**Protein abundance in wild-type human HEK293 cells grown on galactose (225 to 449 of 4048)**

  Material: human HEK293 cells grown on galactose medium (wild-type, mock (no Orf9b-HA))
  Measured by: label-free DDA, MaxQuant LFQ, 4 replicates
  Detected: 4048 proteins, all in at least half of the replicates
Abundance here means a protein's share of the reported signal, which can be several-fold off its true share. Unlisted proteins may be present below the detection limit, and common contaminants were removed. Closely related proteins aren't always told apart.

| gene name | abundance (%) |
| --- | --- |
| PRKDC | 0.083 |
| PRDX2 | 0.083 |
| ACTN4 | 0.082 |
| HNRNPAB | 0.082 |
| RPL10A | 0.082 |
| PPP1CC | 0.082 |
| RPL26 | 0.082 |
| KRT8 | 0.082 |
| XRCC5 | 0.082 |
| GPI | 0.082 |
| ETFB | 0.082 |
| UQCRC1 | 0.081 |
| ATP1A1 | 0.081 |
| SERBP1 | 0.081 |
| ATP5PD | 0.081 |
| GLUD1/GLUD2 | 0.081 |
| RPL19 | 0.081 |
| GNB1 | 0.081 |
| KHSRP | 0.08 |
| SRSF9 | 0.08 |
| COX6B1 | 0.079 |
| RPS2 | 0.079 |
| SNRPD2 | 0.079 |
| HMGB1/HMGB1P1 | 0.079 |
| RPS6 | 0.079 |
| RPL21 | 0.079 |
| TPM4 | 0.078 |
| NDUFS3 | 0.078 |
| SMC3 | 0.078 |
| TRIM4 | 0.078 |
| HNRNPF | 0.078 |
| GK/GK3 | 0.078 |
| DEK | 0.078 |
| ATP5F1C | 0.077 |
| UQCRFS1/UQCRFS1P1 | 0.077 |
| RPL27A | 0.077 |
| RACK1 | 0.077 |
| RANBP1 | 0.077 |
| RPL18A | 0.076 |
| RPL35A | 0.076 |
| DDX17 | 0.076 |
| EBP | 0.075 |
| RPS19 | 0.075 |
| MYL6 | 0.075 |
| CALU | 0.075 |
| RPL31 | 0.075 |
| TOP1 | 0.075 |
| VDAC3 | 0.075 |
| PRDX6 | 0.074 |
| COX7A2 | 0.074 |
| ACAT1 | 0.074 |
| COX17 | 0.074 |
| GLO1 | 0.074 |
| TXNDC5 | 0.074 |
| HSD17B10 | 0.073 |
| RPS12 | 0.073 |
| RPL10 | 0.073 |
| RPS25 | 0.073 |
| SYNCRIP | 0.073 |
| VCP | 0.073 |
| ATP2B1 | 0.073 |
| YBX1 | 0.072 |
| KPNB1 | 0.072 |
| NOP56 | 0.072 |
| SRSF10 | 0.072 |
| RBBP4 | 0.072 |
| HMGN1 | 0.072 |
| NOP2 | 0.072 |
| RPL29 | 0.072 |
| RPL13A | 0.072 |
| LBR | 0.072 |
| MYBBP1A | 0.071 |
| NAP1L1 | 0.071 |
| EEF1B2 | 0.071 |
| RPL7 | 0.071 |
| RPS27 | 0.071 |
| TKT | 0.071 |
| KRT18 | 0.07 |
| RPS8 | 0.07 |
| SOD2 | 0.07 |
| PSME2 | 0.07 |
| RPS16 | 0.07 |
| PPP1R9A | 0.069 |
| RPS23 | 0.069 |
| VAPA | 0.069 |
| SDHA | 0.069 |
| RUVBL1 | 0.069 |
| PCNA | 0.068 |
| RAB1A | 0.068 |
| SRP14 | 0.067 |
| TIMM50 | 0.067 |
| ATP2A2 | 0.067 |
| ECI1 | 0.067 |
| EEF1D | 0.067 |
| RPS15A | 0.067 |
| XRCC6 | 0.067 |
| SNRPF | 0.066 |
| COMT | 0.066 |
| PGAM1 | 0.066 |
| RPS26/RPS26P11 | 0.066 |
| TRA2B | 0.065 |
| MANF | 0.065 |
| SNRPD3 | 0.065 |
| RPL17 | 0.065 |
| UQCRC2 | 0.065 |
| PEBP1 | 0.065 |
| SAP18 | 0.065 |
| BSG | 0.065 |
| SLIRP | 0.064 |
| SERPINH1 | 0.064 |
| SAFB | 0.064 |
| YWHAB | 0.064 |
| LRPPRC | 0.064 |
| CCT6A | 0.063 |
| FKBP4 | 0.063 |
| PA2G4 | 0.063 |
| ATP5PF | 0.063 |
| MT-CO2 | 0.062 |
| PGK1 | 0.062 |
| CCT2 | 0.062 |
| MKI67 | 0.062 |
| COX6A1 | 0.062 |
| HERC2 | 0.062 |
| ALDH2 | 0.062 |
| RALY | 0.062 |
| MARCKS | 0.062 |
| SRSF2 | 0.062 |
| DHX15 | 0.062 |
| RBM3 | 0.062 |
| LMNB2 | 0.061 |
| RBM8A | 0.061 |
| NOP58 | 0.061 |
| PSIP1 | 0.061 |
| CCT8 | 0.061 |
| RPL9 | 0.061 |
| EIF6 | 0.061 |
| RAP1B/RAP1BL | 0.061 |
| RPL24 | 0.06 |
| COX6C | 0.06 |
| SRP9 | 0.059 |
| TMED10 | 0.059 |
| SLC25A11 | 0.059 |
| TOP2A | 0.058 |
| PHGDH | 0.058 |
| LONP1 | 0.058 |
| PARK7 | 0.058 |
| SRSF1 | 0.058 |
| TOMM20 | 0.058 |
| AHCY | 0.058 |
| U2AF2 | 0.057 |
| CNPY2 | 0.057 |
| SUPT16H | 0.057 |
| RPS28 | 0.056 |
| YWHAQ | 0.056 |
| ATP5MG | 0.056 |
| VAPB | 0.055 |
| CBX3 | 0.055 |
| SFXN1 | 0.055 |
| REEP5 | 0.055 |
| HMGN2 | 0.055 |
| RCC1 | 0.055 |
| BRIX1 | 0.055 |
| CBX5 | 0.055 |
| RAB7A | 0.055 |
| HYOU1 | 0.055 |
| GAR1 | 0.054 |
| CYB5R3 | 0.054 |
| GTPBP4 | 0.054 |
| U2AF1 | 0.054 |
| HMGB2 | 0.054 |
| RPL36A | 0.054 |
| TAGLN2 | 0.054 |
| TOMM40 | 0.054 |
| LMNA | 0.053 |
| UQCRB | 0.053 |
| SF3B2 | 0.053 |
| PSAP | 0.053 |
| ANP32A | 0.053 |
| RCN1 | 0.053 |
| ATAD3A | 0.053 |
| GNB4 | 0.053 |
| IMMT | 0.053 |
| HADHA | 0.053 |
| DKC1 | 0.052 |
| TOMM22 | 0.052 |
| SNRPE | 0.052 |
| EEF1G | 0.052 |
| EBNA1BP2 | 0.052 |
| RPS17 | 0.052 |
| ANXA5 | 0.052 |
| STRBP | 0.052 |
| LAMP1 | 0.052 |
| HM13 | 0.051 |
| UBA1 | 0.051 |
| SCO1 | 0.051 |
| RRP12 | 0.051 |
| PDCD5 | 0.051 |
| THRAP3 | 0.051 |
| CHCHD3 | 0.051 |
| TP53 | 0.051 |
| APRT | 0.051 |
| CHCHD2/CHCHD2P9 | 0.05 |
| ARF1/ARF3 | 0.05 |
| TCOF1 | 0.05 |
| IDH3A | 0.05 |
| PPP2R1A | 0.05 |
| NUDC | 0.05 |
| TIMM8B | 0.05 |
| RPL38 | 0.05 |
| HSD17B12 | 0.05 |
| FASN | 0.049 |
| TMED5 | 0.049 |
| OXCT1 | 0.049 |
| TFAM | 0.049 |
| HADH | 0.049 |
| SARNP | 0.049 |
| AIFM1 | 0.049 |
| STIP1 | 0.049 |
| RUVBL2 | 0.049 |
| SLC1A5 | 0.048 |
| UBE2N/UBE2NL | 0.048 |
| TARDBP | 0.048 |
| CKAP4 | 0.048 |
| SUCLG1 | 0.048 |
| AGK | 0.048 |